# Whole-cell proteome of wild-type human HEK293 cells (1 to 580 of 3481)

Human embryonic kidney 293 (HEK293) cells were grown in serum-containing medium, lysed in urea and their proteins digested and measured by label-free mass spectrometry. These unedited cells served as the parental reference for lines in which CRISPR-Cas9 had knocked out STT3A or STT3B. These are the two alternative catalytic subunits of the oligosaccharyltransferase that attaches N-linked glycans to proteins in the endoplasmic reticulum.

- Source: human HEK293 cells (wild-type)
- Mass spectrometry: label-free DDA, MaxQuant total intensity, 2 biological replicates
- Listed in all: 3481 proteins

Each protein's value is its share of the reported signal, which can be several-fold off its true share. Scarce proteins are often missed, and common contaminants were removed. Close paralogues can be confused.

1. ACTG1/ACTB; 3.2%
2. H4C1; 1.8%
3. HSP90AB1; 1.4%
4. HNRNPA2B1; 1.3%
5. ENO1; 1.3%
6. EEF1A1/EEF1A1P5; 1.2%
7. TUBA1B/TUBA4A; 1.1%
8. EEF2; 1%
9. H2BC13/H2BC14/H2BC15/…; 0.98%
10. VIM; 0.92%
11. HSPA8; 0.9%
12. HSPA1B/HSPA1A; 0.89%
13. TUBB4B; 0.88%
14. TPI1; 0.87%
15. H3C15; 0.8%
16. PKM; 0.8%
17. HNRNPA1/HNRNPA1L2; 0.79%
18. H2BC26/H2BC21/H2BC3/…; 0.77%
19. LDHA; 0.64%
20. YWHAZ; 0.63%
21. HSPD1; 0.6%
22. NPM1; 0.6%
23. PPIA; 0.59%
24. CFL1; 0.58%
25. LDHB; 0.58%
26. HSP90AA1; 0.52%
27. KRT8; 0.5%
28. HNRNPU; 0.5%
29. PRDX1; 0.49%
30. EEF1G; 0.48%
31. HNRNPM; 0.46%
32. MYH9; 0.45%
33. UBA1; 0.44%
34. HNRNPK; 0.41%
35. PLS3; 0.4%
36. EIF4A1; 0.4%
37. H1-2; 0.39%
38. STIP1; 0.38%
39. ALDOA; 0.38%
40. SFPQ; 0.38%
41. H2AC25/H2AC7/H2AC4/…; 0.37%
42. YWHAE; 0.36%
43. H2AC1/H2AX; 0.36%, found in 1 of 2
44. PGK1; 0.35%
45. FLNA; 0.35%
46. H3-3A; 0.35%
47. FASN; 0.34%
48. AHNAK; 0.34%
49. PARP1; 0.34%
50. GAPDH; 0.34%
51. PRKDC; 0.33%
52. ANXA2/ANXA2P2; 0.33%
53. PFN1; 0.33%
54. CKB; 0.32%
55. VCP; 0.32%
56. NONO; 0.32%
57. TUBB; 0.31%
58. NCL; 0.31%
59. NME2/NME2P1; 0.3%
60. HSP90B1; 0.3%
61. PRDX4; 0.3%
62. CLTC; 0.3%
63. CCT2; 0.29%
64. KRT18; 0.28%
65. SERBP1; 0.28%
66. TXN; 0.28%
67. RPS3; 0.28%
68. EIF3C/EIF3CL; 0.27%
69. ATP5F1B; 0.26%
70. PRDX6; 0.26%
71. DHX9; 0.26%
72. RPLP2; 0.26%
73. ACTN4; 0.25%
74. CCT6A; 0.25%
75. HNRNPC; 0.25%
76. LMNB1; 0.25%
77. PTMA; 0.24%
78. RAN; 0.24%
79. HNRNPA3; 0.23%
80. HSPA9; 0.23%
81. HNRNPD; 0.23%
82. EIF5A/EIF5AL1; 0.23%
83. NME1; 0.23%
84. PGAM1; 0.23%
85. CALR; 0.23%
86. HNRNPL; 0.23%
87. RACK1; 0.23%
88. CCT8; 0.22%
89. SOD1; 0.22%
90. XRCC6; 0.22%
91. H3C1/H3-5/H3-4; 0.22%
92. ILF3; 0.21%
93. FSCN1; 0.21%
94. AHCY; 0.21%
95. CCT5; 0.21%
96. RPS4X; 0.2%
97. CCT3; 0.2%
98. TAGLN2; 0.2%
99. GANAB; 0.2%
100. RPL3; 0.2%
101. DDX39B; 0.2%
102. RPS27A/UBA52/UBB/…; 0.2%
103. HSPA5; 0.19%
104. XRCC5; 0.19%
105. KHSRP; 0.19%
106. PRDX2; 0.19%
107. CCT4; 0.19%
108. KPNB1; 0.19%
109. SET; 0.19%
110. HSPA4; 0.19%
111. PA2G4; 0.19%
112. ANXA1; 0.19%
113. TUBB8; 0.19%
114. PEBP1; 0.19%
115. RPS3A; 0.19%
116. DDX5; 0.18%
117. HSPE1; 0.18%
118. ATP5F1A; 0.18%
119. P4HB; 0.18%
120. RPSA; 0.18%
121. YWHAQ; 0.18%
122. TCP1; 0.18%
123. RPL5; 0.18%
124. RPS6; 0.18%
125. RPL8; 0.18%
126. DYNC1H1; 0.18%
127. HNRNPR; 0.17%
128. DPYSL5; 0.17%
129. TRIM28; 0.17%
130. CCT7; 0.17%
131. PCNA; 0.17%
132. HMGB1/HMGB1P1; 0.17%
133. RPS2; 0.17%
134. DDX17; 0.16%
135. TKT; 0.16%
136. RPS12; 0.16%
137. GLO1; 0.16%
138. RPLP0/RPLP0P6; 0.16%
139. HNRNPF; 0.16%
140. MDH2; 0.16%
141. RPL7; 0.16%
142. PPA1; 0.16%
143. MSN; 0.15%
144. RPL4; 0.15%
145. RPL18; 0.15%
146. RCN1; 0.15%
147. SPTAN1; 0.15%
148. RPS9; 0.15%
149. YWHAB; 0.15%
150. RPS11; 0.15%
151. SYNCRIP; 0.15%
152. RPL7A; 0.14%
153. PDIA3; 0.14%
154. RPS7; 0.14%
155. CALM3/CALM2/CALM1; 0.14%
156. RPL13; 0.14%
157. RPS8; 0.14%
158. RANBP1; 0.14%
159. SERPINH1; 0.14%
160. PRKCSH; 0.14%
161. SLC25A6; 0.14%
162. PABPC1/PABPC3; 0.14%
163. CSE1L; 0.14%
164. RPS19; 0.13%
165. RPL10A; 0.13%
166. ARHGDIA; 0.13%
167. PTBP1; 0.13%
168. EIF3A; 0.13%
169. NASP; 0.13%
170. HNRNPA0; 0.13%
171. CANX; 0.13%
172. FKBP4; 0.13%
173. TARS1; 0.13%
174. RPL6; 0.13%
175. ANXA5; 0.13%
176. PARK7; 0.13%
177. RBMX; 0.13%
178. RPL12; 0.13%
179. GSTP1; 0.12%
180. MATR3; 0.12%
181. RPL15; 0.12%
182. MTHFD1; 0.12%
183. PPP2R1A; 0.12%
184. STMN1; 0.12%
185. PCBP2; 0.12%
186. RBBP4; 0.12%
187. VCL; 0.12%
188. RPL10; 0.12%
189. RPS18; 0.12%
190. RPL22; 0.12%
191. RPS5; 0.12%
192. EIF4G1; 0.12%
193. ST13/ST13P5/ST13P4; 0.12%
194. TRAP1; 0.11%
195. TBCA; 0.11%
196. SSB; 0.11%
197. LMNA; 0.11%
198. NAP1L1; 0.11%
199. ARF1/ARF3; 0.11%
200. GPI; 0.11%
201. PCBP1; 0.11%
202. MCM6; 0.11%
203. SRSF1; 0.11%
204. ILF2; 0.11%
205. TALDO1; 0.11%
206. PAICS; 0.11%
207. KIF5B; 0.1%
208. UCHL1; 0.1%
209. SPTBN1; 0.1%
210. C1QBP; 0.1%
211. PRPF19; 0.1%
212. HSPA6; 0.1%
213. TUFM; 0.1%
214. VDAC1; 0.1%
215. MCM3; 0.1%
216. CAP1; 0.1%
217. RPL30; 0.1%
218. BANF1; 0.1%
219. RPL23A; 0.1%
220. HNRNPH1; 0.1%
221. EFTUD2; 0.1%
222. RPL17; 0.099%
223. RPL11; 0.099%
224. IMPDH2; 0.099%
225. DDX3X/DDX3Y; 0.099%
226. CS; 0.098%
227. TLN1; 0.097%
228. PTMS; 0.097%
229. RPL27; 0.097%
230. SNRNP200; 0.096%
231. BASP1; 0.096%
232. RPL26/RPL26L1; 0.096%
233. FUS; 0.095%
234. NUMA1; 0.094%
235. SUB1; 0.093%
236. RPS10; 0.093%
237. HMGB2; 0.091%
238. XPO1; 0.09%
239. PHB1; 0.09%
240. CAND1; 0.09%
241. DDX21; 0.09%
242. ACLY; 0.09%
243. FLNB; 0.09%
244. CHORDC1; 0.089%
245. MARCKS; 0.089%
246. IGF2BP1; 0.088%
247. EIF3B; 0.088%
248. RPS20; 0.086%
249. ATP1A1; 0.086%
250. CACYBP; 0.085%
251. PRPF8; 0.085%
252. PHGDH; 0.084%
253. G3BP1; 0.084%
254. CTTN; 0.084%
255. STRAP; 0.084%
256. PGD; 0.084%
257. RPLP1; 0.084%
258. TPM3; 0.084%
259. SND1; 0.084%
260. RPL31; 0.083%
261. EEF1B2; 0.083%
262. ATIC; 0.082%
263. RPL27A; 0.081%
264. ANXA6; 0.081%
265. RPS15A; 0.081%
266. MDH1; 0.081%
267. YBX3; 0.08%
268. PHB2; 0.08%
269. MCM7; 0.079%
270. FABP5; 0.079%
271. PDIA6; 0.079%
272. EIF4A3; 0.078%
273. IQGAP1; 0.078%
274. YBX1; 0.078%
275. HNRNPDL; 0.078%
276. FEN1; 0.078%
277. RTCB; 0.078%
278. SF3B1; 0.077%
279. ACTA1/ACTC1/ACTG2/…; 0.077%
280. KHDRBS1; 0.077%
281. SNRPD3; 0.077%
282. EIF2S3/EIF2S3B; 0.077%
283. NAP1L4; 0.077%
284. SF3B2; 0.076%
285. PPP1CA; 0.076%
286. RPL24; 0.076%
287. PRMT1; 0.076%
288. EPRS1; 0.076%
289. SLC25A5; 0.075%
290. NPEPPS; 0.075%
291. MYH10; 0.074%
292. RPL23; 0.074%
293. EZR; 0.074%
294. SF3B3; 0.074%
295. FBL; 0.073%
296. PRDX3; 0.073%
297. VDAC2; 0.073%
298. RPS14; 0.073%
299. RPS13; 0.073%
300. MCM4; 0.073%
301. RPL36; 0.073%
302. RRM1; 0.073%
303. RPL32; 0.072%
304. DDB1; 0.072%
305. CBX3; 0.072%
306. HMGN2; 0.072%
307. ALDH18A1; 0.072%
308. SHMT2; 0.071%
309. PPIB; 0.071%
310. RHOA; 0.071%
311. MYL6; 0.07%
312. CLIC1; 0.07%
313. MCM2; 0.07%
314. SMS; 0.069%
315. U2AF2; 0.069%
316. DHX15; 0.069%
317. HDGF; 0.069%
318. HINT1; 0.069%
319. PDIA4; 0.068%
320. NACA; 0.068%
321. RPL18A; 0.068%
322. MYL12A/MYL12B/MYL9; 0.068%
323. RAD23B; 0.067%
324. PSMC3; 0.067%
325. TPT1; 0.066%
326. RPL38; 0.066%
327. SNRPD2; 0.066%
328. SRSF3; 0.065%
329. RUVBL1; 0.065%
330. RAB1B; 0.065%
331. LRPPRC; 0.065%
332. FUBP1; 0.065%
333. TUBAL3; 0.065%
334. PTGES3; 0.065%
335. RNH1; 0.064%
336. RPS24; 0.064%
337. MACROH2A1; 0.063%
338. PDLIM1; 0.063%
339. ALYREF; 0.063%
340. RPL9; 0.063%
341. RPS16; 0.063%
342. SRSF2; 0.062%
343. OAT; 0.062%
344. RPN1; 0.062%
345. EDF1; 0.062%
346. RANGAP1; 0.062%
347. PSMD2; 0.062%
348. HSPB1; 0.061%
349. YWHAG; 0.061%
350. GART; 0.06%
351. AARS1; 0.06%
352. RPL13A/RPL13AP3; 0.06%
353. CKAP4; 0.059%
354. PSMA5; 0.059%
355. PSMA6; 0.059%
356. CHD4; 0.058%
357. NUDC; 0.058%
358. PSMD1; 0.058%
359. CAPRIN1; 0.058%
360. RPL35A; 0.057%
361. RUVBL2; 0.057%
362. SNRPN/SNRPB; 0.057%
363. SAFB; 0.057%
364. IPO5; 0.057%
365. GMPS; 0.056%
366. TPM4; 0.056%
367. RPS28; 0.056%
368. UBE2I; 0.055%
369. PSMB1; 0.055%
370. NSUN2; 0.055%
371. GDI2; 0.055%
372. NARS1; 0.054%
373. CALU; 0.054%
374. GSTO1; 0.054%
375. SUPT16H; 0.054%
376. EIF3I; 0.054%
377. ATP2A2; 0.053%
378. IPO7; 0.053%
379. SMC3; 0.053%
380. TMPO; 0.053%
381. SEPTIN2; 0.053%
382. API5; 0.053%
383. HADHA; 0.053%
384. CLIC4; 0.053%
385. MCM5; 0.053%
386. CTPS1; 0.053%
387. UBE2L3/UBE2L5; 0.052%
388. RPS17; 0.052%
389. AHSA1; 0.052%
390. SF3A1; 0.052%
391. EIF2S1; 0.052%
392. GSPT1; 0.051%
393. AP1B1; 0.051%
394. PSMC2; 0.051%
395. PSMD11; 0.051%
396. EIF3L; 0.051%
397. PSMA7; 0.05%
398. PFKP; 0.05%
399. DBI; 0.05%
400. EIF3D; 0.05%
401. LARS1; 0.05%
402. SNRNP70; 0.05%
403. PSMA4; 0.05%
404. HSPH1; 0.05%
405. IARS1; 0.05%
406. CAPZA1; 0.05%
407. ALDH7A1; 0.05%
408. RCC2; 0.05%
409. HPRT1; 0.049%
410. PSMD13; 0.049%
411. RPL14; 0.049%
412. RPS25; 0.049%
413. GLUD1/GLUD2; 0.049%
414. EEF1D; 0.049%
415. GOT2; 0.049%
416. FHL1; 0.048%
417. ANP32E; 0.048%
418. RPL29; 0.048%
419. ACTN1; 0.048%
420. OTUB1; 0.048%
421. EIF2S2; 0.048%
422. RPL34; 0.047%
423. LMNB2; 0.047%
424. UBE2N/UBE2NL; 0.047%
425. SDHA; 0.047%
426. APEX1; 0.047%
427. DDX1; 0.047%
428. SKP1; 0.046%
429. SSRP1; 0.046%
430. NUTF2; 0.046%
431. APRT; 0.046%
432. ETFA; 0.046%
433. FKBP3; 0.046%
434. RPL28; 0.046%
435. SRSF6; 0.045%
436. PSAP; 0.045%
437. MAT2A; 0.045%
438. SUMO4/SUMO2/SUMO3; 0.045%
439. MAPRE1; 0.045%
440. COPB1; 0.044%
441. MAP4; 0.044%
442. HUWE1; 0.044%
443. PSMC6; 0.044%
444. PNP; 0.044%
445. CYB5R3; 0.044%
446. ESD; 0.044%
447. ANP32A; 0.044%
448. RPL19; 0.044%
449. PSPC1; 0.044%
450. ECHS1; 0.043%
451. RPS26/RPS26P11; 0.043%
452. PSMC4; 0.043%
453. PDCD5; 0.043%
454. HNRNPAB; 0.043%
455. GNB1; 0.043%
456. USP7; 0.043%
457. PSMA3; 0.042%
458. MIF; 0.042%
459. RBBP7; 0.042%
460. MARS1; 0.042%
461. EIF3G; 0.042%
462. RSL1D1; 0.042%
463. COPA; 0.042%
464. COPB2; 0.041%
465. TUBA1A/TUBA3D/TUBA3C/…; 0.041%
466. CAD; 0.041%
467. RBM3; 0.041%
468. EIF3F; 0.041%
469. HMGCS1; 0.041%
470. UBA2; 0.04%
471. RAB14; 0.04%
472. PCMT1; 0.04%
473. JPT1; 0.04%
474. PPM1G; 0.04%
475. TNPO1; 0.04%
476. PSMC1; 0.04%
477. RARS1; 0.04%
478. QARS1; 0.039%
479. EPPK1; 0.039%
480. AKAP12; 0.039%
481. RPN2; 0.039%
482. CSDE1; 0.039%
483. SRRT; 0.039%
484. DCTN2; 0.039%
485. AK2; 0.039%
486. TPR; 0.039%
487. SRRM2; 0.039%
488. CPSF6; 0.039%
489. KTN1; 0.038%
490. USP9X; 0.038%
491. EWSR1; 0.038%
492. KPNA2; 0.038%
493. SLC25A3; 0.038%
494. BSG; 0.038%
495. SFN; 0.038%
496. PSMA2; 0.038%
497. RPA2; 0.038%
498. RCC1; 0.037%
499. ANP32B; 0.037%
500. OLA1; 0.037%
501. UPF1; 0.037%
502. RAB6A/RAB6B; 0.037%
503. MYBBP1A; 0.037%
504. DNM1L; 0.037%
505. RPS21; 0.037%
506. PSMB6; 0.037%
507. CDK4; 0.036%
508. CDK1; 0.036%
509. PSMC5; 0.036%
510. BCLAF1; 0.036%
511. RAB7A; 0.036%
512. CKAP5; 0.036%
513. PSMD3; 0.036%
514. PSMD12; 0.036%
515. LTA4H; 0.036%
516. TARDBP; 0.036%
517. DHFR; 0.036%
518. LMAN1; 0.036%
519. ADH5; 0.035%
520. SNRPA; 0.035%
521. JPT2; 0.035%
522. SMC1A; 0.035%
523. ERH; 0.035%
524. EIF3M; 0.035%
525. CSRP1; 0.035%
526. NUP98; 0.035%
527. S100A11; 0.035%
528. USP5; 0.034%
529. UBE2M; 0.034%
530. ACOT7; 0.034%
531. SMC2; 0.034%
532. IMMT; 0.034%
533. DARS1; 0.034%
534. PRDX5; 0.034%
535. RPS23; 0.034%
536. LRRC59; 0.034%
537. TXNDC5; 0.034%
538. HARS1; 0.034%
539. NAT10; 0.034%
540. BUB3; 0.034%
541. PYGL; 0.034%
542. ACO2; 0.034%
543. CAPZB; 0.034%
544. ETFB; 0.034%
545. VPS35; 0.034%
546. THRAP3; 0.033%
547. NOP58; 0.033%
548. COX4I1; 0.033%
549. DUT; 0.033%
550. RPL21; 0.033%
551. RPS27; 0.033%
552. EIF3E; 0.033%
553. SMC4; 0.033%
554. CTSD; 0.033%
555. PSMD6; 0.033%
556. LUC7L2; 0.033%
557. HNRNPH3; 0.033%
558. EIF1AX/EIF1AY; 0.033%
559. PRPS1; 0.033%
560. PDCD6IP; 0.032%
561. DDT/DDTL; 0.032%
562. ELOB; 0.032%
563. H2AZ2/H2AZ1; 0.032%
564. HNRNPUL2; 0.032%
565. TOP1; 0.032%
566. PABPC4; 0.032%
567. SEPTIN7; 0.032%
568. ACAT2; 0.032%
569. RPL37A; 0.032%
570. YARS1; 0.032%
571. PSMA1; 0.032%
572. UBAP2L; 0.032%
573. HDLBP; 0.032%
574. YWHAH; 0.031%
575. CNN3; 0.031%
576. HNRNPUL1; 0.031%
577. CBR1; 0.031%
578. KARS1; 0.031%
579. SRSF7; 0.031%
580. TUBB2B; 0.031%

The most abundant proteins are the familiar core of a proliferating cultured cell: cytoplasmic actin, tubulins, HSP90 and HSP70 chaperones, translation elongation factors, glycolytic enzymes such as enolase and triosephosphate isomerase, and heterogeneous nuclear ribonucleoproteins. Core histones rank high because the urea lysate extracts chromatin along with the rest of the cell. Both vimentin and keratin 8 are prominent, which fits HEK293 cells expressing mesenchymal and epithelial intermediate filaments together.